Title: SERPINE1 – Serpin family E member 1 in Chlorocebus sabaeus

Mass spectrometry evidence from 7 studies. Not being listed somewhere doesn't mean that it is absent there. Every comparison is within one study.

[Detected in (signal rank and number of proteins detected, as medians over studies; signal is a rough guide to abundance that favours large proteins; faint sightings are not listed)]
* Vero E6 cells (Chlorocebus sabaeus with Severe acute respiratory syndrome coronavirus 2) [no. 130 of 2900 (6 studies, 56 to 2400)]
* Vero E6 cells [no. 520 of 5100 (2 studies, 170 to 870)]
* COS-7 cells [no. 1000 of 7900 (1 study)]